# Os01g0276500 – Os01g0276500 protein, Oryza sativa

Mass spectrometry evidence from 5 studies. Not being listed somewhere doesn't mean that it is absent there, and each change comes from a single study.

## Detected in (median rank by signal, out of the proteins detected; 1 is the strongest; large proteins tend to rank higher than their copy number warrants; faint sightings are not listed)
- cultured cells  no. 980 of 1900 (1 study)
- seed  no. 2200 of 6000 (1 study)
- leaf  no. 2800 of 7800 (3 studies, 2700 to 4400)
- shoot (Oryza sativa with Rhizoctonia solani)  no. 2200 of 4300 (1 study)
- shoot  no. 2300 of 4300 (1 study)